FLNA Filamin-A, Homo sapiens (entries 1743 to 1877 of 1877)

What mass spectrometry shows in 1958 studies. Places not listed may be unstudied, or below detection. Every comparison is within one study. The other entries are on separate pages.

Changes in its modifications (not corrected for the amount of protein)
* S1630 phosphorylation (P21333): 8 days vs 0 min of differentiation — human pluripotent stem cells differentiating into cerebral organoids — 3.8x higher (n=4)
* S1630 phosphorylation (P21333): MRTX1257 (72 h) vs DMSO — human SW837 colorectal cancer cells — 1.5x lower (n=4)
* S1734 phosphorylation (P21333): 10% serum (10 min) vs untreated — human BT-474 cells — 18x higher (n=4)
* S1734 phosphorylation (P21333): USP7 inhibitor (2 h) vs untreated — human retinal pigment epithelial cells — 1.3x higher (n=3)
* S1734 phosphorylation (P21333): USP7 inhibitor (4 h) vs untreated — human retinal pigment epithelial cells — 1.5x higher (n=2)
* S1734 phosphorylation (P21333): DYRK1A(WT)-SFB overexpression vs parental — human RPE-1 retinal pigment epithelial cells — 2.7x higher (n=4)
* S1734 phosphorylation (P21333): kinase-dead DYRK1A(K188R)-SFB vs wild-type DYRK1A-SFB overexpression — human RPE-1 retinal pigment epithelial cells — 2.2x lower (n=4)
* S1734 phosphorylation (P21333): 2 µM rosiglitazone vs solvent control — differentiated human SGBS adipocytes at day 12 — 3.2x lower (n=4)
* S1734 phosphorylation (P21333): differentiated adipocytes (solvent) vs preadipocytes — differentiated human SGBS adipocytes at day 12 vs human SGBS preadipocytes — 2.3x lower (n=4)
* S1835 phosphorylation (P21333): DYRK1A(WT)-SFB overexpression vs parental — human RPE-1 retinal pigment epithelial cells — 2x higher (n=4)
* S1835 phosphorylation (P21333): kinase-dead DYRK1A(K188R)-SFB vs wild-type DYRK1A-SFB overexpression — human RPE-1 retinal pigment epithelial cells — 2.1x lower (n=4)
* S1835 phosphorylation (P21333): 2 µM rosiglitazone vs solvent control — differentiated human SGBS adipocytes at day 12 — 1.7x higher (n=4)
* S1835 phosphorylation (P21333): differentiated adipocytes (solvent) vs preadipocytes — differentiated human SGBS adipocytes at day 12 vs human SGBS preadipocytes — 7.3x lower (n=4)
* S1946 phosphorylation (P21333): 10% serum (10 min) vs untreated — human cardiac myocytes (HCM) in culture — 5.5x higher (n=4)
* S1946 phosphorylation (P21333): 10% serum (10 min) vs untreated — human DLD-1 cells — 2.4x higher (n=4)
* S1946 phosphorylation (P21333): LB-100 (4 µM, 12 h) vs untreated — human SW-480 colorectal adenocarcinoma cells — 1.6x higher (n=4)
* S1967 phosphorylation (P21333): 10% serum (10 min) vs untreated — human HaCaT cells — 46x higher (n=4)
* S2033 phosphorylation (P21333): DYRK1B-SFB overexpression (doxycycline, 36 h) vs DYRK1B control line — human RPE1 epithelial cells — 7.6x higher (n=2)
* S2128 phosphorylation (P21333): DYRK1A(WT)-SFB overexpression vs parental — human RPE-1 retinal pigment epithelial cells — 1.4x higher (n=4)
* S2128 phosphorylation (P21333): differentiated adipocytes (solvent) vs preadipocytes — differentiated human SGBS adipocytes at day 12 vs human SGBS preadipocytes — quantified only in preadipocytes (n=4)
* S2152 phosphorylation (P21333): CT45 siRNA vs control siRNA, carboplatin — human 59M ovarian cancer cells — 1.8x lower (n=4)
* S2152 phosphorylation (P21333): 30 min anti-IgM stimulation vs unstimulated, both with DMSO solvent — human BL-2 Burkitt lymphoma cells — 1.6x higher (n=2)
* S2152 phosphorylation (P21333): CRP-XL (10 µg/ml, 5 min) vs resting — washed blood platelets from healthy adult volunteers — 1.5x higher (n=5)
* S2152 phosphorylation (P21333): 10% serum (10 min) vs untreated — human DLD-1 cells — 2.7x higher (n=4)
* S2152 phosphorylation (P21333): MRTX1257 (24 h) vs DMSO — human NCI-H358 lung cancer cells — 2.8x lower (n=4)
* S2152 phosphorylation (P21333): 10% serum (10 min) vs untreated — human HaCaT cells — 4.1x higher (n=4)
* S2152 phosphorylation (P21333): glucagon vs vehicle — human hepatocellular carcinoma cells, phosphopeptide-enriched — 4.6x higher (n=4)
* S2152 phosphorylation (P21333): calcium ionophore-derived EVs (30 min) vs PBS — human HMEC-1 microvascular endothelial cells — 1.6x higher (n=3)
* S2152 phosphorylation (P21333): activation for 18 h vs unstimulated — human Jurkat T cells — 2.4x higher (n=3)
* S2152 phosphorylation (P21333): long-term estrogen-deprived (LTED) vs parental, both serum-starved and unstimulated — human MCF7 breast cancer cells — 8.3x higher (n=3)
* S2152 phosphorylation (P21333): tamoxifen-resistant (TAMR) vs parental, both serum-starved and unstimulated — human MCF7 breast cancer cells — 4.1x higher (n=3)
* S2152 phosphorylation (P21333): long-term estrogen-deprived (LTED) cells in their own estrogen-free medium vs parental cells in normal medium — human MCF7 breast cancer cells — 6.7x higher (n=3)
* S2152 phosphorylation (P21333): 18 nM carfilzomib (24 h) vs DMSO — human MM.1S multiple myeloma cells — 8.9x higher (n=3)
* S2152 phosphorylation (P21333): lapatinib (24 h) vs DMSO — human OE19 oesophageal adenocarcinoma cells — 2.1x lower (n=3)
* S2152 phosphorylation (P21333): cisplatin for 24 h vs untreated, V5-CT45 cells — human OVCAR5 ovarian cancer cells — 2.4x lower (n=4)
* S2152 phosphorylation (P21333): pancreatic tumor vs non-tumor tissue — human pancreatic tissue — 4.2x higher (n=15)
* S2152 phosphorylation (P21333): okadaic acid vs untreated — human retinal pigment epithelial cells — 1.4x higher (n=3)
* S2152 phosphorylation (P21333): 2 µM rosiglitazone vs solvent control — differentiated human SGBS adipocytes at day 12 — 2.1x lower (n=4)
* S2152 phosphorylation (P21333): SCF (8 min) vs untreated — human skin-derived mast cells cultured from skin — 2.2x higher (n=3)
* S2152 phosphorylation (P21333): 4 days vs 0 min of differentiation — human pluripotent stem cells differentiating into cerebral organoids — 1.5x lower (n=4)
* S2152 phosphorylation (P21333): LB-100 (4 µM, 12 h) vs untreated — human SW-480 colorectal adenocarcinoma cells — 1.8x higher (n=4)
* S2152 phosphorylation (P21333): MRTX1257 (24 h) vs DMSO — human SW837 colorectal cancer cells — 1.4x lower (n=4)
* S2158 phosphorylation (P21333): hypoxia and glucose deprivation vs normoxia and glucose-replete — human 5637 bladder cancer cells — 3.3x higher (n=3)
* S2158 phosphorylation (P21333): 30 min anti-IgM stimulation vs unstimulated, both with DMSO solvent — human BL-2 Burkitt lymphoma cells — 1.7x higher (n=2)
* S2158 phosphorylation (P21333): 10% serum (10 min) vs untreated — human DLD-1 cells — 3x higher (n=4)
* S2158 phosphorylation (P21333): MRTX1257 (24 h) vs DMSO — human NCI-H358 lung cancer cells — 2.3x lower (n=4)
* S2158 phosphorylation (P21333): long-term estrogen-deprived (LTED) vs parental, both serum-starved and unstimulated — human MCF7 breast cancer cells — 7.4x higher (n=3)
* S2158 phosphorylation (P21333): USP7 inhibitor (4 h) vs untreated — human retinal pigment epithelial cells — 1.3x higher (n=2)
* S2158 phosphorylation (P21333): okadaic acid vs untreated — human retinal pigment epithelial cells — 1.5x higher (n=3)
* S2158 phosphorylation (P21333): 2 µM rosiglitazone vs solvent control — differentiated human SGBS adipocytes at day 12 — 2.6x lower (n=4)
* S2163 phosphorylation (P21333): M2a (M-CSF, then IL-4 and IL-13) vs M1 (GM-CSF, then LPS and IFN-γ) — primary human monocyte-derived macrophages differentiated in vitro from blood CD14+ monocytes — 15x higher (n=4)
* S2180 phosphorylation (P21333): CRP-XL (10 µg/ml, 5 min) vs resting — washed blood platelets from healthy adult volunteers — 1.5x higher (n=5)
* S2180 phosphorylation (P21333): monkeypox virus infection (24 h) vs mock — human foreskin fibroblast HFF-1 cells — 1.5x higher (n=5)
* S2180 phosphorylation (P21333): cisplatin for 24 h vs untreated, V5 control cells — human OVCAR5 ovarian cancer cells — 2.4x lower (n=4)
* S2180 phosphorylation (P21333): cisplatin for 24 h vs untreated, V5-CT45 cells — human OVCAR5 ovarian cancer cells — 3.4x lower (n=4)
* S2224 phosphorylation (P21333): 10% serum (10 min) vs untreated — human cardiac myocytes (HCM) in culture — 120x higher (n=4)
* S2284 phosphorylation (P21333): vvDD-IL2 vaccinia virus infection vs mock — human PANC-1 pancreatic carcinoma cells — 1.8x lower (n=4)
* S2284 phosphorylation (P21333): USP7 inhibitor (2 h) vs untreated — human retinal pigment epithelial cells — 1.4x lower (n=3)
* S2284 phosphorylation (P21333): USP7 inhibitor (4 h) vs untreated — human retinal pigment epithelial cells — 1.4x lower (n=2)
* S2284 phosphorylation (P21333): 4 days vs 0 min of differentiation — human pluripotent stem cells differentiating into cerebral organoids — 1.4x lower (n=4)
* S2284 phosphorylation (P21333): 8 days vs 0 min of differentiation — human pluripotent stem cells differentiating into cerebral organoids — 1.5x lower (n=4)
* S2319 phosphorylation (P21333): 10% serum (10 min) vs untreated — human cardiac myocytes (HCM) in culture — 130x higher (n=4)
* S2319 phosphorylation (P21333): 10% serum (10 min) vs untreated — human DLD-1 cells — 30x higher (n=4)
* S2327 phosphorylation (P21333): SARS-CoV-2 infection (24 h) vs mock — human A549-ACE2 cells — 2x higher (n=3)
* S2327 phosphorylation (P21333): 30 min anti-IgM stimulation vs unstimulated, both with DMSO solvent — human BL-2 Burkitt lymphoma cells — 1.4x lower (n=2)
* S2327 phosphorylation (P21333): CRP-XL (10 µg/ml, 5 min) vs resting — washed blood platelets from healthy adult volunteers — 1.3x lower (n=5)
* S2327 phosphorylation (P21333): long-term estrogen-deprived (LTED) vs parental, both serum-starved and unstimulated — human MCF7 breast cancer cells — 6.4x higher (n=3)
* S2327 phosphorylation (P21333): tamoxifen-resistant (TAMR) vs parental, both serum-starved and unstimulated — human MCF7 breast cancer cells — 7.2x higher (n=3)
* S2327 phosphorylation (P21333): cisplatin for 24 h vs untreated, V5 control cells — human OVCAR5 ovarian cancer cells — 2.3x lower (n=4)
* S2327 phosphorylation (P21333): cisplatin for 24 h vs untreated, V5-CT45 cells — human OVCAR5 ovarian cancer cells — 3.1x lower (n=4)
* S2327 phosphorylation (P21333): MRTX1257 (72 h) vs DMSO — human SW837 colorectal cancer cells — 1.5x lower (n=4)
* S2338 phosphorylation (P21333): DYRK1B-SFB overexpression (doxycycline, 36 h) vs DYRK1B control line — human RPE1 epithelial cells — 1.4x higher (n=2)
* S2343 phosphorylation (P21333): 10% serum (10 min) vs untreated — human cardiac myocytes (HCM) in culture — 1.6x lower (n=4)
* S2370 phosphorylation (P21333): 2 µM rosiglitazone vs solvent control — differentiated human SGBS adipocytes at day 12 — 6.7x lower (n=4)
* S2370 phosphorylation (P21333): differentiated adipocytes (solvent) vs preadipocytes — differentiated human SGBS adipocytes at day 12 vs human SGBS preadipocytes — 3.3x higher (n=4)
* S2414 phosphorylation (P21333): DYRK1B-SFB overexpression (doxycycline, 36 h) vs DYRK1B control line — human RPE1 epithelial cells — 1.6x higher (n=2)
* S2414 phosphorylation (P21333): 4 days vs 0 min of differentiation — human pluripotent stem cells differentiating into cerebral organoids — 1.6x higher (n=4)
* S2414 phosphorylation (P21333): 8 days vs 0 min of differentiation — human pluripotent stem cells differentiating into cerebral organoids — 1.9x higher (n=4)
* S2510 phosphorylation (P21333): vvDD-IL2 vaccinia virus infection vs mock — human PANC-1 pancreatic carcinoma cells — 1.7x lower (n=4)
* S2510 phosphorylation (P21333): LB-100 (4 µM, 12 h) vs untreated — human SW-480 colorectal adenocarcinoma cells — 1.7x higher (n=4)
* S2526 phosphorylation (P21333): 10% serum (10 min) vs untreated — human cardiac myocytes (HCM) in culture — 1.9x higher (n=4)
* S2526 phosphorylation (P21333): 10% serum (10 min) vs untreated — human DLD-1 cells — 1.8x higher (n=4)
* S2526 phosphorylation (P21333): 10% serum (10 min) vs untreated — human HaCaT cells — 5.9x higher (n=4)
* S2576 phosphorylation (P21333): 2 µM rosiglitazone vs solvent control — differentiated human SGBS adipocytes at day 12 — quantified only in solvent (n=4)
* S2576 phosphorylation (P21333): differentiated adipocytes (solvent) vs preadipocytes — differentiated human SGBS adipocytes at day 12 vs human SGBS preadipocytes — 1.6x lower (n=4)
* S310 phosphorylation (P21333): DYRK1A(WT)-SFB overexpression vs parental — human RPE-1 retinal pigment epithelial cells — 1.3x higher (n=4)
* S310 phosphorylation (P21333): kinase-dead DYRK1A(K188R)-SFB vs wild-type DYRK1A-SFB overexpression — human RPE-1 retinal pigment epithelial cells — 1.5x lower (n=4)
* S481 phosphorylation (P21333): 10% serum (10 min) vs untreated — human cardiac myocytes (HCM) in culture — 3.7x lower (n=4)
* S481 phosphorylation (P21333): 10% serum (10 min) vs untreated — human DLD-1 cells — 3x lower (n=4)
* S860 phosphorylation (P21333): 10% serum (10 min) vs untreated — human BT-474 cells — 1.6x lower (n=4)
* S860 phosphorylation (P21333): DYRK1A(WT)-SFB overexpression vs parental — human RPE-1 retinal pigment epithelial cells — 1.4x higher (n=4)
* S860 phosphorylation (P21333): kinase-dead DYRK1A(K188R)-SFB vs wild-type DYRK1A-SFB overexpression — human RPE-1 retinal pigment epithelial cells — 1.4x lower (n=4)
* S959 phosphorylation (P21333): 10% serum (10 min) vs untreated — human DLD-1 cells — 30x higher (n=4)
* S966 phosphorylation (P21333): 8 days vs 0 min of differentiation — human pluripotent stem cells differentiating into cerebral organoids — 1.9x higher (n=4)
* S968 phosphorylation (P21333): 30 min anti-IgM stimulation vs unstimulated, both with DMSO solvent — human BL-2 Burkitt lymphoma cells — 1.8x higher (n=2)
* S968 phosphorylation (P21333): CRP-XL (10 µg/ml, 5 min) vs resting — washed blood platelets from healthy adult volunteers — 1.8x higher (n=5)
* S968 phosphorylation (P21333): MRTX1257 (24 h) vs DMSO — human NCI-H358 lung cancer cells — 3.7x lower (n=4)
* S968 phosphorylation (P21333): brigatinib (2.5 µM, 24 h) vs untreated — human OVCAR-8 ovarian cancer cells — 2x lower (n=3)
* S968 phosphorylation (P21333): copanlisib (24 h) vs vehicle control (24 h) — human pancreatic ductal adenocarcinoma cells — 1.7x higher (n=3)
* S968 phosphorylation (P21333): copanlisib plus subasumstat (24 h) vs vehicle control (24 h) — human pancreatic ductal adenocarcinoma cells — 1.6x higher (n=3)
* S968 phosphorylation (P21333): DYRK1A(WT)-SFB overexpression vs parental — human RPE-1 retinal pigment epithelial cells — 1.9x higher (n=4)
* S968 phosphorylation (P21333): kinase-dead DYRK1A(K188R)-SFB vs wild-type DYRK1A-SFB overexpression — human RPE-1 retinal pigment epithelial cells — 1.9x lower (n=4)
* S968 phosphorylation (P21333): differentiated adipocytes (solvent) vs preadipocytes — differentiated human SGBS adipocytes at day 12 vs human SGBS preadipocytes — quantified only in preadipocytes (n=4)
* S968 phosphorylation (P21333): LB-100 (4 µM, 12 h) vs untreated — human SW-480 colorectal adenocarcinoma cells — 1.6x higher (n=4)
* S968 phosphorylation (P21333): MRTX1257 (24 h) vs DMSO — human SW837 colorectal cancer cells — 2x lower (n=4)
* T1334 and/or S1338 phosphorylation (P21333): 2 µM rosiglitazone vs solvent control — differentiated human SGBS adipocytes at day 12 — 2.2x lower (n=4)
* T1569 phosphorylation (P21333): 10% serum (10 min) vs untreated — human DLD-1 cells — 8.8x lower (n=4)
* T1639 phosphorylation (P21333): DYRK1A(WT)-SFB overexpression vs parental — human RPE-1 retinal pigment epithelial cells — 1.9x higher (n=4)
* T1639 phosphorylation (P21333): kinase-dead DYRK1A(K188R)-SFB vs wild-type DYRK1A-SFB overexpression — human RPE-1 retinal pigment epithelial cells — 1.5x lower (n=4)
* T1978 phosphorylation (P21333): 10% serum (10 min) vs untreated — human ML-1 cells — 20x lower (n=4)
* T2229 phosphorylation (P21333): 10% serum (10 min) vs untreated — human DLD-1 cells — 10x higher (n=4)
* T2336 phosphorylation (P21333): CRP-XL (10 µg/ml, 5 min) vs resting — washed blood platelets from healthy adult volunteers — 1.9x higher (n=5)
* T2336 phosphorylation (P21333): prostaglandin E2 vs untreated — human primary CD8+ T cells — 2.5x higher (n=5)
* T2336 phosphorylation (P21333): 10% serum (10 min) vs untreated — human DLD-1 cells — 1.5x higher (n=4)
* T2336 phosphorylation (P21333): 10% serum (10 min) vs untreated — human HaCaT cells — 3.9x higher (n=4)
* T2336 phosphorylation (P21333): glucagon vs vehicle — human hepatocellular carcinoma cells, phosphopeptide-enriched — 12x higher (n=4)
* T2336 phosphorylation (P21333): long-term estrogen-deprived (LTED) vs parental, both serum-starved and unstimulated — human MCF7 breast cancer cells — 15x higher (n=3)
* T2336 phosphorylation (P21333): tamoxifen-resistant (TAMR) vs parental, both serum-starved and unstimulated — human MCF7 breast cancer cells — 14x higher (n=3)
* T2336 phosphorylation (P21333): 10% serum (10 min) vs untreated — human MIA PaCa-2 cells — 7.8x higher (n=4)
* T2336 phosphorylation (P21333): vvDD-IL2 vaccinia virus infection vs mock — human PANC-1 pancreatic carcinoma cells — 1.8x lower (n=4)
* T2336 phosphorylation (P21333): USP7 inhibitor (2 h) vs untreated — human retinal pigment epithelial cells — 2x higher (n=3)
* T2336 phosphorylation (P21333): USP7 inhibitor (4 h) vs untreated — human retinal pigment epithelial cells — 3.1x higher (n=2)
* T2336 phosphorylation (P21333): differentiated adipocytes (solvent) vs preadipocytes — differentiated human SGBS adipocytes at day 12 vs human SGBS preadipocytes — 18x lower (n=4)
* T2336 phosphorylation (P21333): 4 days vs 0 min of differentiation — human pluripotent stem cells differentiating into cerebral organoids — 1.7x lower (n=4)
* T2336 phosphorylation (P21333): 8 days vs 0 min of differentiation — human pluripotent stem cells differentiating into cerebral organoids — 1.8x lower (n=4)
* T243 phosphorylation (P21333): differentiated adipocytes (solvent) vs preadipocytes — differentiated human SGBS adipocytes at day 12 vs human SGBS preadipocytes — 2.5x higher (n=4)
* T2599 phosphorylation (P21333): 10% serum (10 min) vs untreated — human cardiac myocytes (HCM) in culture — 1.5x lower (n=4)
* T2599 phosphorylation (P21333): long-term estrogen-deprived (LTED) vs parental, both serum-starved and unstimulated — human MCF7 breast cancer cells — 28x higher (n=3)
* T2599 phosphorylation (P21333): cisplatin for 24 h vs untreated, V5 control cells — human OVCAR5 ovarian cancer cells — quantified only in V5 cisplatin 24h (n=4)
* T2599 phosphorylation (P21333): kinase-dead DYRK1A(K188R)-SFB vs wild-type DYRK1A-SFB overexpression — human RPE-1 retinal pigment epithelial cells — 1.5x lower (n=4)
* T2599 phosphorylation (P21333): 2 µM rosiglitazone vs solvent control — differentiated human SGBS adipocytes at day 12 — 3x lower (n=4)
* T341 phosphorylation (P21333): kinase-dead DYRK1A(K188R)-SFB vs wild-type DYRK1A-SFB overexpression — human RPE-1 retinal pigment epithelial cells — 1.5x lower (n=4)
* T48 phosphorylation (P21333): copanlisib (24 h) vs vehicle control (24 h) — human pancreatic ductal adenocarcinoma cells — 2x higher (n=3)
* T48 phosphorylation (P21333): copanlisib plus subasumstat (24 h) vs vehicle control (24 h) — human pancreatic ductal adenocarcinoma cells — 1.8x higher (n=3)
* Y1519 phosphotyrosine (P21333): CRP-XL (10 µg/ml, 5 min) vs resting — washed blood platelets from healthy adult volunteers — 2x higher (n=5)